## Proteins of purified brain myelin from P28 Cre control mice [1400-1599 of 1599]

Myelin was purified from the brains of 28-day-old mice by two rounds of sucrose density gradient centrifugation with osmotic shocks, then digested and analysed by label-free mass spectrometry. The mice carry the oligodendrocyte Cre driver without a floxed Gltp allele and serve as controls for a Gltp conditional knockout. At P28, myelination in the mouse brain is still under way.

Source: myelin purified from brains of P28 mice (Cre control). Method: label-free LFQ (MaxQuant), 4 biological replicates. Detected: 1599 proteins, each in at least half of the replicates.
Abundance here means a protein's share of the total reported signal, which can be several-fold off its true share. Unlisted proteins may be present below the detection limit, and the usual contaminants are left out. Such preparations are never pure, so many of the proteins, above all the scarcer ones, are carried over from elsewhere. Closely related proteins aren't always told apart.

{"gene": "Mon1a", "name": "Vacuolar fusion protein MON1 homolog A", "amount (ppm)": 7.6, "known location": ""}
{"gene": "Mpp1", "name": "55 kDa erythrocyte membrane protein", "amount (ppm)": 7.6, "known location": "cell membrane and cell projection"}
{"gene": "Vps4a", "name": "Vacuolar protein sorting-associated protein 4A", "amount (ppm)": 7.6, "known location": "late endosome membrane and midbody"}
{"gene": "Acot9/Acot10", "name": "Acyl-coenzyme A thioesterase 9, mitochondrial", "amount (ppm)": 7.5, "known location": "mitochondrion"}
{"gene": "Dennd11", "name": "DENN domain-containing protein 11", "amount (ppm)": 7.5, "known location": ""}
{"gene": "C2cd4c", "name": "C2 calcium-dependent domain-containing protein 4C", "amount (ppm)": 7.5, "known location": ""}
{"gene": "Grm2", "name": "Metabotropic glutamate receptor 2", "amount (ppm)": 7.4, "known location": "cell membrane and synapse"}
{"gene": "Ppm1e", "name": "Protein phosphatase 1E", "amount (ppm)": 7.4, "known location": "nucleus and cytoplasm"}
{"gene": "Dhcr24", "name": "Delta(24)-sterol reductase", "amount (ppm)": 7.3, "known location": "endoplasmic reticulum and Golgi"}
{"gene": "Taok2", "name": "Serine/threonine-protein kinase TAO2", "amount (ppm)": 7.3, "known location": "cytoplasmic vesicle membrane and cytoplasm"}
{"gene": "Fabp5", "name": "Fatty acid-binding protein 5", "amount (ppm)": 7.3, "known location": "cytoplasm and nucleus"}
{"gene": "Aldh1a1", "name": "Aldehyde dehydrogenase 1A1", "amount (ppm)": 7.2, "known location": "cytoplasm and cytosol"}
{"gene": "Astn1", "name": "Astrotactin-1", "amount (ppm)": 7.2, "known location": "cell membrane and perikaryon"}
{"gene": "Rab4a", "name": "Ras-related protein Rab-4A", "amount (ppm)": 7.1, "known location": "membrane and cytoplasm"}
{"gene": "Pdia6", "name": "Protein disulfide-isomerase A6", "amount (ppm)": 7.1, "known location": "endoplasmic reticulum and cell membrane"}
{"gene": "Tpp2", "name": "Tripeptidyl-peptidase 2", "amount (ppm)": 7.1, "known location": "cytoplasm and nucleus"}
{"gene": "Osbpl1a", "name": "Oxysterol-binding protein-related protein 1", "amount (ppm)": 7.1, "known location": "late endosome"}
{"gene": "Tdrkh", "name": "Tudor and KH domain-containing protein", "amount (ppm)": 7, "known location": "cytoplasm and mitochondrion"}
{"gene": "Eps15", "name": "Epidermal growth factor receptor substrate 15", "amount (ppm)": 7, "known location": "cytoplasm and cell membrane"}
{"gene": "Ap1b1", "name": "AP-1 complex subunit beta-1", "amount (ppm)": 7, "known location": "cytoplasmic vesicle and clathrin-coated vesicle membrane"}
{"gene": "Yars1", "name": "Tyrosine--tRNA ligase, cytoplasmic", "amount (ppm)": 7, "known location": "cytoplasm and nucleus"}
{"gene": "Psmd3", "name": "26S proteasome non-ATPase regulatory subunit 3", "amount (ppm)": 6.9, "known location": ""}
{"gene": "Pabpc1", "name": "Polyadenylate-binding protein 1", "amount (ppm)": 6.9, "known location": "cytoplasm and stress granule"}
{"gene": "Rpl32/Rpl32-ps", "name": "Large ribosomal subunit protein eL32", "amount (ppm)": 6.9, "known location": "cytoplasm"}
{"gene": "Tmem9b", "name": "Transmembrane protein 9B", "amount (ppm)": 6.9, "known location": "lysosome and early endosome membrane"}
{"gene": "Rpl10/Rpl10l", "name": "Large ribosomal subunit protein uL16", "amount (ppm)": 6.9, "known location": "cytoplasm"}
{"gene": "Ddx39b/Ddx39a", "name": "Spliceosome RNA helicase Ddx39b", "amount (ppm)": 6.9, "known location": "nucleus and cytoplasm"}
{"gene": "Fkbp2", "name": "Peptidyl-prolyl cis-trans isomerase FKBP2", "amount (ppm)": 6.8, "known location": "endoplasmic reticulum"}
{"gene": "Prxl2b", "name": "Prostamide/prostaglandin F synthase", "amount (ppm)": 6.8, "known location": "cytoplasm and cytosol"}
{"gene": "Prkacb", "name": "cAMP-dependent protein kinase catalytic subunit beta", "amount (ppm)": 6.7, "known location": "cytoplasm and cell membrane"}
{"gene": "Klc1", "name": "Kinesin light chain 1", "amount (ppm)": 6.7, "known location": ""}
{"gene": "Eif4a2", "name": "Eukaryotic initiation factor 4A-II", "amount (ppm)": 6.7, "known location": ""}
{"gene": "Ap3d1", "name": "AP-3 complex subunit delta-1", "amount (ppm)": 6.7, "known location": "cytoplasm and Golgi"}
{"gene": "Vps18", "name": "Vacuolar protein sorting-associated protein 18 homolog", "amount (ppm)": 6.7, "known location": "late endosome membrane and lysosome"}
{"gene": "Cyp51a1", "name": "Lanosterol 14-alpha demethylase", "amount (ppm)": 6.7, "known location": "endoplasmic reticulum and microsome membrane"}
{"gene": "Usp9x", "name": "Ubiquitin carboxyl-terminal hydrolase 9X", "amount (ppm)": 6.6, "known location": "cytoplasm and cytosol"}
{"gene": "Vat1l", "name": "Synaptic vesicle membrane protein VAT-1 homolog-like", "amount (ppm)": 6.6, "known location": ""}
{"gene": "Dmwd", "name": "Dystrophia myotonica WD repeat-containing protein", "amount (ppm)": 6.6, "known location": "cytoplasm and nucleus"}
{"gene": "Rps5", "name": "Small ribosomal subunit protein uS7", "amount (ppm)": 6.5, "known location": "cytoplasm and nucleus"}
{"gene": "Nt5dc3", "name": "5'-nucleotidase domain-containing protein 3", "amount (ppm)": 6.5, "known location": ""}
{"gene": "Itsn2", "name": "Intersectin-2", "amount (ppm)": 6.5, "known location": "cytoplasm"}
{"gene": "Vps28", "name": "Vacuolar protein sorting-associated protein 28 homolog", "amount (ppm)": 6.4, "known location": "cell membrane and late endosome membrane"}
{"gene": "Itm2c", "name": "Integral membrane protein 2C", "amount (ppm)": 6.4, "known location": "lysosome and cell membrane"}
{"gene": "Kdsr", "name": "3-ketodihydrosphingosine reductase", "amount (ppm)": 6.3, "known location": "endoplasmic reticulum"}
{"gene": "Cdk18", "name": "Cyclin-dependent kinase 18", "amount (ppm)": 6.3, "known location": ""}
{"gene": "Gpr37l1", "name": "G-protein coupled receptor 37-like 1", "amount (ppm)": 6.3, "known location": "cell membrane and cell projection"}
{"gene": "Trappc3", "name": "Trafficking protein particle complex subunit 3", "amount (ppm)": 6.3, "known location": "Golgi and endoplasmic reticulum"}
{"gene": "Ugp2", "name": "UTP--glucose-1-phosphate uridylyltransferase", "amount (ppm)": 6.3, "known location": "cytoplasm"}
{"gene": "Dusp3", "name": "Dual specificity protein phosphatase 3", "amount (ppm)": 6.3, "known location": "nucleus and cytoplasm"}
{"gene": "Ccdc51", "name": "Mitochondrial potassium channel", "amount (ppm)": 6.2, "known location": "mitochondrion"}
{"gene": "Kcnd2", "name": "A-type voltage-gated potassium channel KCND2", "amount (ppm)": 6.1, "known location": "cell membrane and cell projection"}
{"gene": "Mb21d2", "name": "Nucleotidyltransferase MB21D2", "amount (ppm)": 6.1, "known location": ""}
{"gene": "Snx1", "name": "Sorting nexin-1", "amount (ppm)": 6, "known location": "endosome membrane and Golgi"}
{"gene": "Stt3a", "name": "Dolichyl-diphosphooligosaccharide--protein glycosyltransferase subunit STT3A", "amount (ppm)": 6, "known location": ""}
{"gene": "Myo1b", "name": "Unconventional myosin-Ib", "amount (ppm)": 5.9, "known location": ""}
{"gene": "Ergic1", "name": "Endoplasmic reticulum-Golgi intermediate compartment protein 1", "amount (ppm)": 5.9, "known location": "endoplasmic reticulum and Golgi"}
{"gene": "Hnrnpk", "name": "Heterogeneous nuclear ribonucleoprotein K", "amount (ppm)": 5.9, "known location": ""}
{"gene": "Crtac1", "name": "Cartilage acidic protein 1", "amount (ppm)": 5.9, "known location": "secreted and extracellular space"}
{"gene": "Vipas39", "name": "Spermatogenesis-defective protein 39 homolog", "amount (ppm)": 5.8, "known location": "cytoplasm and cytoplasmic vesicle"}
{"gene": "Pacs2", "name": "Phosphofurin acidic cluster sorting protein 2", "amount (ppm)": 5.7, "known location": "endoplasmic reticulum and mitochondrion"}
{"gene": "Romo1", "name": "Reactive oxygen species modulator 1", "amount (ppm)": 5.7, "known location": "mitochondrion"}
{"gene": "Dpm1", "name": "Dolichol-phosphate mannosyltransferase subunit 1", "amount (ppm)": 5.6, "known location": "endoplasmic reticulum"}
{"gene": "Ak1", "name": "Adenylate kinase isoenzyme 1", "amount (ppm)": 5.6, "known location": "cytoplasm"}
{"gene": "Slc43a2", "name": "Large neutral amino acids transporter small subunit 4", "amount (ppm)": 5.6, "known location": "cell membrane and basolateral cell membrane"}
{"gene": "Cpe", "name": "Carboxypeptidase E", "amount (ppm)": 5.5, "known location": "cytoplasmic vesicle and secretory vesicle"}
{"gene": "Rpl13a", "name": "Large ribosomal subunit protein uL13", "amount (ppm)": 5.5, "known location": "cytoplasm"}
{"gene": "Cndp2", "name": "Cytosolic non-specific dipeptidase", "amount (ppm)": 5.5, "known location": "cytoplasm"}
{"gene": "Kcna4", "name": "Potassium voltage-gated channel subfamily A member 4", "amount (ppm)": 5.5, "known location": "cell membrane and cell projection"}
{"gene": "Csnk1d/Csnk1e", "name": "Casein kinase I isoform delta", "amount (ppm)": 5.5, "known location": "cytoplasm and nucleus"}
{"gene": "Ddx6", "name": "Probable ATP-dependent RNA helicase DDX6", "amount (ppm)": 5.4, "known location": "cytoplasm and p-body"}
{"gene": "Mtor", "name": "Serine/threonine-protein kinase mTOR", "amount (ppm)": 5.4, "known location": "lysosome and endoplasmic reticulum"}
{"gene": "Fdps", "name": "Farnesyl pyrophosphate synthase", "amount (ppm)": 5.4, "known location": "cytoplasm"}
{"gene": "Igsf21", "name": "Immunoglobulin superfamily member 21", "amount (ppm)": 5.4, "known location": "postsynaptic cell membrane"}
{"gene": "Sptb", "name": "Spectrin beta chain, erythrocytic", "amount (ppm)": 5.3, "known location": "cytoplasm and cytoskeleton"}
{"gene": "Iglon5", "name": "IgLON family member 5", "amount (ppm)": 5.3, "known location": "secreted"}
{"gene": "Rab33b", "name": "Ras-related protein Rab-33B", "amount (ppm)": 5.3, "known location": "Golgi and preautophagosomal structure membrane"}
{"gene": "Scamp4", "name": "Secretory carrier-associated membrane protein 4", "amount (ppm)": 5.3, "known location": "membrane"}
{"gene": "Brsk1", "name": "Serine/threonine-protein kinase BRSK1", "amount (ppm)": 5.3, "known location": "cytoplasm and nucleus"}
{"gene": "Homer1", "name": "Homer protein homolog 1", "amount (ppm)": 5.2, "known location": "cytoplasm and postsynaptic density"}
{"gene": "Scn2a/Scn3a", "name": "Sodium channel protein type 2 subunit alpha", "amount (ppm)": 5.2, "known location": "cell membrane"}
{"gene": "Abhd17c", "name": "Alpha/beta hydrolase domain-containing protein 17C", "amount (ppm)": 5.2, "known location": "recycling endosome membrane and cell projection"}
{"gene": "Aldh7a1", "name": "Alpha-aminoadipic semialdehyde dehydrogenase", "amount (ppm)": 5.1, "known location": "cytoplasm and cytosol"}
{"gene": "Entpd3", "name": "Ectonucleoside triphosphate diphosphohydrolase 3", "amount (ppm)": 5.1, "known location": "cell membrane"}
{"gene": "Cmpk1", "name": "UMP-CMP kinase", "amount (ppm)": 5.1, "known location": "nucleus and cytoplasm"}
{"gene": "Hexa", "name": "Beta-hexosaminidase subunit alpha", "amount (ppm)": 5.1, "known location": "lysosome"}
{"gene": "Gad2", "name": "Glutamate decarboxylase 2", "amount (ppm)": 5, "known location": "cytoplasm and cytosol"}
{"gene": "Ckap4", "name": "Cytoskeleton-associated protein 4", "amount (ppm)": 5, "known location": "endoplasmic reticulum and cell membrane"}
{"gene": "Snd1", "name": "Staphylococcal nuclease domain-containing protein 1", "amount (ppm)": 5, "known location": "cytoplasm and nucleus"}
{"gene": "Dock6", "name": "Dedicator of cytokinesis protein 6", "amount (ppm)": 4.9, "known location": "cytoplasm and perinuclear region"}
{"gene": "Dst", "name": "Dystonin", "amount (ppm)": 4.9, "known location": "cytoplasm and cytoskeleton"}
{"gene": "Scamp2", "name": "Secretory carrier-associated membrane protein 2", "amount (ppm)": 4.9, "known location": "Golgi and recycling endosome membrane"}
{"gene": "Pcbp2", "name": "Poly(rC)-binding protein 2", "amount (ppm)": 4.9, "known location": "nucleus and cytoplasm"}
{"gene": "Tmprss5", "name": "Transmembrane protease serine 5", "amount (ppm)": 4.9, "known location": "cell membrane"}
{"gene": "Prkar2a", "name": "cAMP-dependent protein kinase type II-alpha regulatory subunit", "amount (ppm)": 4.9, "known location": "cytoplasm and cell membrane"}
{"gene": "Capza1", "name": "F-actin-capping protein subunit alpha-1", "amount (ppm)": 4.8, "known location": "cytoplasm and cytoskeleton"}
{"gene": "Rp2", "name": "Protein XRP2", "amount (ppm)": 4.8, "known location": "cell membrane and cell projection"}
{"gene": "Chmp1a", "name": "Charged multivesicular body protein 1a", "amount (ppm)": 4.8, "known location": "cytoplasm and endosome membrane"}
{"gene": "Acaca", "name": "Acetyl-CoA carboxylase 1", "amount (ppm)": 4.7, "known location": "cytoplasm and cytosol"}
{"gene": "Bcr", "name": "Breakpoint cluster region protein", "amount (ppm)": 4.6, "known location": "postsynaptic density and cell projection"}
{"gene": "Gabbr1", "name": "Gamma-aminobutyric acid type B receptor subunit 1", "amount (ppm)": 4.6, "known location": "cell membrane and postsynaptic cell membrane"}
{"gene": "Vps16", "name": "Vacuolar protein sorting-associated protein 16 homolog", "amount (ppm)": 4.5, "known location": "late endosome membrane and lysosome"}
{"gene": "Dhrs7b", "name": "Dehydrogenase/reductase SDR family member 7B", "amount (ppm)": 4.5, "known location": "endoplasmic reticulum"}
{"gene": "Oxr1", "name": "Oxidation resistance protein 1", "amount (ppm)": 4.4, "known location": "mitochondrion and nucleus"}
{"gene": "Gars1", "name": "Glycine--tRNA ligase", "amount (ppm)": 4.4, "known location": "cytoplasm and mitochondrion"}
{"gene": "Tom1", "name": "Target of Myb1 membrane trafficking protein", "amount (ppm)": 4.4, "known location": "cytoplasm and endosome membrane"}
{"gene": "Susd2", "name": "Sushi domain-containing protein 2", "amount (ppm)": 4.3, "known location": "cell membrane"}
{"gene": "Tpbg", "name": "Trophoblast glycoprotein", "amount (ppm)": 4.3, "known location": "cell membrane"}
{"gene": "Vps11", "name": "Vacuolar protein sorting-associated protein 11 homolog", "amount (ppm)": 4.3, "known location": "late endosome membrane and lysosome"}
{"gene": "St13", "name": "Hsc70-interacting protein", "amount (ppm)": 4.3, "known location": "cytoplasm"}
{"gene": "Coro2b", "name": "Coronin-2B", "amount (ppm)": 4.3, "known location": "cytoplasm and cytoskeleton"}
{"gene": "Gria3", "name": "Glutamate receptor", "amount (ppm)": 4.3, "known location": ""}
{"gene": "Slc30a1", "name": "Proton-coupled zinc antiporter SLC30A1", "amount (ppm)": 4.2, "known location": "cell membrane and basolateral cell membrane"}
{"gene": "Chmp1b1/Chmp1b2", "name": "Charged multivesicular body protein 1B1", "amount (ppm)": 4.2, "known location": "cytoplasm and cytosol"}
{"gene": "Adap2", "name": "Arf-GAP with dual PH domain-containing protein 2", "amount (ppm)": 4.1, "known location": "cytoplasm and cell membrane"}
{"gene": "Entpd2", "name": "Ectonucleoside triphosphate diphosphohydrolase 2", "amount (ppm)": 4, "known location": "cell membrane"}
{"gene": "Agap3", "name": "Arf-GAP with GTPase, ANK repeat and PH domain-containing protein 3", "amount (ppm)": 4, "known location": "cytoplasm"}
{"gene": "Cldn14", "name": "Claudin-14", "amount (ppm)": 4, "known location": "cell junction and tight junction"}
{"gene": "Doc2b", "name": "Double C2-like domain-containing protein beta", "amount (ppm)": 4, "known location": "cytoplasm and cytoplasmic granule"}
{"gene": "Slc7a8", "name": "Large neutral amino acids transporter small subunit 2", "amount (ppm)": 3.9, "known location": "cell membrane and basolateral cell membrane"}
{"gene": "Stmn1", "name": "Stathmin", "amount (ppm)": 3.9, "known location": "cytoplasm and cytoskeleton"}
{"gene": "Eif3a", "name": "Eukaryotic translation initiation factor 3 subunit A", "amount (ppm)": 3.8, "known location": "cytoplasm and cytoskeleton"}
{"gene": "Aldh1l1", "name": "Cytosolic 10-formyltetrahydrofolate dehydrogenase", "amount (ppm)": 3.8, "known location": "cytoplasm and cytosol"}
{"gene": "Zmpste24", "name": "CAAX prenyl protease 1 homolog", "amount (ppm)": 3.7, "known location": "endoplasmic reticulum and nucleus"}
{"gene": "Tyro3", "name": "Tyrosine-protein kinase receptor TYRO3", "amount (ppm)": 3.7, "known location": "cell membrane"}
{"gene": "Ap3m2", "name": "AP-3 complex subunit mu-2", "amount (ppm)": 3.7, "known location": "Golgi and cytoplasmic vesicle membrane"}
{"gene": "Coasy", "name": "Bifunctional coenzyme A synthase", "amount (ppm)": 3.6, "known location": "cytoplasm and mitochondrion"}
{"gene": "Aco1", "name": "Cytoplasmic aconitate hydratase", "amount (ppm)": 3.6, "known location": "cytoplasm and cytosol"}
{"gene": "Adck1", "name": "AarF domain-containing protein kinase 1", "amount (ppm)": 3.6, "known location": "mitochondrion"}
{"gene": "Pgs1", "name": "CDP-diacylglycerol--glycerol-3-phosphate 3-phosphatidyltransferase, mitochondrial", "amount (ppm)": 3.6, "known location": "mitochondrion"}
{"gene": "Slc4a1", "name": "Band 3 anion transport protein", "amount (ppm)": 3.5, "known location": "cell membrane and basolateral cell membrane"}
{"gene": "Ggt1", "name": "Glutathione hydrolase 1 proenzyme", "amount (ppm)": 3.5, "known location": "cell membrane"}
{"gene": "Unc13a", "name": "Protein unc-13 homolog A", "amount (ppm)": 3.5, "known location": "cytoplasm and cell membrane"}
{"gene": "Dgkg", "name": "Diacylglycerol kinase gamma", "amount (ppm)": 3.4, "known location": "membrane and cytoplasm"}
{"gene": "Rrbp1", "name": "Ribosome-binding protein 1", "amount (ppm)": 3.4, "known location": "endoplasmic reticulum"}
{"gene": "Aacs", "name": "Acetoacetyl-CoA synthetase", "amount (ppm)": 3.4, "known location": "cytoplasm and cytosol"}
{"gene": "Dlgap4", "name": "Disks large-associated protein 4", "amount (ppm)": 3.4, "known location": "membrane"}
{"gene": "Mvb12b", "name": "Multivesicular body subunit 12B", "amount (ppm)": 3.3, "known location": "endosome and late endosome membrane"}
{"gene": "Pnkd", "name": "Probable thioesterase PNKD", "amount (ppm)": 3.3, "known location": "cell membrane and mitochondrion"}
{"gene": "Tiam1", "name": "Rho guanine nucleotide exchange factor TIAM1", "amount (ppm)": 3.3, "known location": "cell junction and cell membrane"}
{"gene": "Prmt8", "name": "Protein arginine N-methyltransferase 8", "amount (ppm)": 3.3, "known location": "cell membrane"}
{"gene": "Hadh", "name": "Hydroxyacyl-coenzyme A dehydrogenase, mitochondrial", "amount (ppm)": 3.3, "known location": "mitochondrion and nucleus"}
{"gene": "Slc25a23", "name": "Mitochondrial adenyl nucleotide antiporter SLC25A23", "amount (ppm)": 3.2, "known location": "mitochondrion"}
{"gene": "Pcmt1", "name": "Protein-L-isoaspartate(D-aspartate) O-methyltransferase", "amount (ppm)": 3.2, "known location": "cytoplasm and cytosol"}
{"gene": "Csnk1a1", "name": "Casein kinase I isoform alpha", "amount (ppm)": 3.1, "known location": "cytoplasm and cytoskeleton"}
{"gene": "Slc30a9", "name": "Proton-coupled zinc antiporter SLC30A9, mitochondrial", "amount (ppm)": 3.1, "known location": "mitochondrion and nucleus"}
{"gene": "Sik3", "name": "Serine/threonine-protein kinase SIK3", "amount (ppm)": 3.1, "known location": "cytoplasm"}
{"gene": "Creld1", "name": "Protein disulfide isomerase Creld1", "amount (ppm)": 3, "known location": "membrane"}
{"gene": "Arln", "name": "Sarcoplasmic/endoplasmic reticulum calcium ATPase regulator ARLN", "amount (ppm)": 3, "known location": "endoplasmic reticulum"}
{"gene": "Tln1", "name": "Talin-1", "amount (ppm)": 3, "known location": "cell projection and ruffle membrane"}
{"gene": "Cdh10", "name": "Cadherin-10", "amount (ppm)": 2.9, "known location": "cell membrane"}
{"gene": "Kif5c", "name": "Kinesin heavy chain isoform 5C", "amount (ppm)": 2.9, "known location": "cytoplasm and cytoskeleton"}
{"gene": "H2az2/H2az1", "name": "Histone H2A.V", "amount (ppm)": 2.9, "known location": "nucleus and chromosome"}
{"gene": "Afdn", "name": "Afadin", "amount (ppm)": 2.9, "known location": "cell junction and adherens junction"}
{"gene": "Prodh", "name": "Proline dehydrogenase 1, mitochondrial", "amount (ppm)": 2.8, "known location": "mitochondrion"}
{"gene": "Chmp2b", "name": "Charged multivesicular body protein 2b", "amount (ppm)": 2.8, "known location": "cytoplasm and cytosol"}
{"gene": "Rpl23", "name": "Large ribosomal subunit protein uL14", "amount (ppm)": 2.8, "known location": "cytoplasm"}
{"gene": "Psmb2", "name": "Proteasome subunit beta type-2", "amount (ppm)": 2.8, "known location": "cytoplasm and nucleus"}
{"gene": "Pgap1", "name": "GPI inositol-deacylase", "amount (ppm)": 2.7, "known location": "endoplasmic reticulum"}
{"gene": "Ppt1", "name": "Palmitoyl-protein thioesterase 1", "amount (ppm)": 2.7, "known location": "lysosome and secreted"}
{"gene": "Vps39", "name": "Vam6/Vps39-like protein", "amount (ppm)": 2.7, "known location": "cytoplasm and lysosome"}
{"gene": "Abcb7", "name": "Iron-sulfur clusters transporter ABCB7, mitochondrial", "amount (ppm)": 2.7, "known location": "mitochondrion"}
{"gene": "Ssr1", "name": "Translocon-associated protein subunit alpha", "amount (ppm)": 2.7, "known location": "endoplasmic reticulum"}
{"gene": "Vps33a", "name": "Vacuolar protein sorting-associated protein 33A", "amount (ppm)": 2.6, "known location": "cytoplasmic vesicle and late endosome membrane"}
{"gene": "Ache", "name": "Acetylcholinesterase", "amount (ppm)": 2.6, "known location": "synapse and secreted"}
{"gene": "Napepld", "name": "N-acyl-phosphatidylethanolamine-hydrolyzing phospholipase D", "amount (ppm)": 2.5, "known location": "Golgi and early endosome membrane"}
{"gene": "S100a10", "name": "Protein S100-A10", "amount (ppm)": 2.5, "known location": ""}
{"gene": "Cdipt", "name": "CDP-diacylglycerol--inositol 3-phosphatidyltransferase", "amount (ppm)": 2.5, "known location": "endoplasmic reticulum and cell membrane"}
{"gene": "Hnrnpu", "name": "Heterogeneous nuclear ribonucleoprotein U", "amount (ppm)": 2.5, "known location": "nucleus and chromosome"}
{"gene": "Cisd2", "name": "CDGSH iron-sulfur domain-containing protein 2", "amount (ppm)": 2.4, "known location": "endoplasmic reticulum and mitochondrion"}
{"gene": "Plxnb1", "name": "Plexin-B1", "amount (ppm)": 2.4, "known location": "cell membrane"}
{"gene": "Pi4k2a", "name": "Phosphatidylinositol 4-kinase type 2-alpha", "amount (ppm)": 2.4, "known location": "Golgi and membrane raft"}
{"gene": "Stx8", "name": "Syntaxin-8", "amount (ppm)": 2.4, "known location": "membrane"}
{"gene": "Rps10", "name": "Small ribosomal subunit protein eS10", "amount (ppm)": 2.3, "known location": "cytoplasm and nucleus"}
{"gene": "Kcnab1", "name": "Voltage-gated potassium channel subunit beta-1", "amount (ppm)": 2.3, "known location": "cytoplasm and membrane"}
{"gene": "Spcs2", "name": "Signal peptidase complex subunit 2", "amount (ppm)": 2.2, "known location": "endoplasmic reticulum"}
{"gene": "Cpt1a", "name": "Carnitine O-palmitoyltransferase 1, liver isoform", "amount (ppm)": 2.2, "known location": "mitochondrion"}
{"gene": "Ddah2", "name": "Putative hydrolase DDAH2", "amount (ppm)": 2.2, "known location": "cytoplasm and mitochondrion"}
{"gene": "Epn1", "name": "Epsin-1", "amount (ppm)": 2.1, "known location": "cytoplasm and cell membrane"}
{"gene": "Lamtor3", "name": "Ragulator complex protein LAMTOR3", "amount (ppm)": 2.1, "known location": "late endosome membrane"}
{"gene": "Ppp3cb", "name": "Serine/threonine-protein phosphatase 2B catalytic subunit beta isoform", "amount (ppm)": 2.1, "known location": "cytoplasm"}
{"gene": "Adgrb1", "name": "Adhesion G protein-coupled receptor B1", "amount (ppm)": 2, "known location": "cell membrane and cell projection"}
{"gene": "Hspa2", "name": "Heat shock-related 70 kDa protein 2", "amount (ppm)": 1.9, "known location": "cytoplasm and cytoskeleton"}
{"gene": "Ncl", "name": "Nucleolin", "amount (ppm)": 1.9, "known location": "nucleus and nucleolus"}
{"gene": "Dab1", "name": "Disabled homolog 1", "amount (ppm)": 1.9, "known location": "cytoplasm"}
{"gene": "Psmd12", "name": "26S proteasome non-ATPase regulatory subunit 12", "amount (ppm)": 1.9, "known location": ""}
{"gene": "Atg9a", "name": "Autophagy-related protein 9A", "amount (ppm)": 1.8, "known location": "preautophagosomal structure membrane and cytoplasmic vesicle"}
{"gene": "Ttyh3", "name": "Protein tweety homolog 3", "amount (ppm)": 1.6, "known location": "cell membrane"}
{"gene": "Fbxo41", "name": "F-box only protein 41", "amount (ppm)": 1.6, "known location": ""}
{"gene": "Aldh1b1", "name": "Aldehyde dehydrogenase X, mitochondrial", "amount (ppm)": 1.5, "known location": "mitochondrion"}
{"gene": "Lmf1", "name": "Lipase maturation factor 1", "amount (ppm)": 1.5, "known location": "endoplasmic reticulum"}
{"gene": "Ldah", "name": "Lipid droplet-associated hydrolase", "amount (ppm)": 1.5, "known location": "lipid droplet and endoplasmic reticulum"}
{"gene": "Tmem43", "name": "Transmembrane protein 43", "amount (ppm)": 1.5, "known location": "endoplasmic reticulum and nucleus"}
{"gene": "Dgke", "name": "Diacylglycerol kinase epsilon", "amount (ppm)": 1.4, "known location": "membrane and cytoplasm"}
{"gene": "Gabrg2/Gabrg1", "name": "Gamma-aminobutyric acid receptor subunit gamma-2", "amount (ppm)": 1.2, "known location": "postsynaptic cell membrane and cell membrane"}
{"gene": "Tigar", "name": "Fructose-2,6-bisphosphatase TIGAR", "amount (ppm)": 1.2, "known location": "cytoplasm and nucleus"}
{"gene": "Nbea", "name": "Neurobeachin", "amount (ppm)": 1.1, "known location": "membrane and endomembrane system"}
{"gene": "Neo1", "name": "Neogenin", "amount (ppm)": 1.1, "known location": "cell membrane"}
{"gene": "Lrch1", "name": "Leucine-rich repeat and calponin homology domain-containing protein 1", "amount (ppm)": 0.52, "known location": "cytoplasm"}
{"gene": "Igsf9b", "name": "Protein turtle homolog B", "amount (ppm)": 0.45, "known location": "cell membrane and postsynaptic cell membrane"}
{"gene": "Trappc6b", "name": "Trafficking protein particle complex subunit 6B", "amount (ppm)": 0.39, "known location": "Golgi and endoplasmic reticulum"}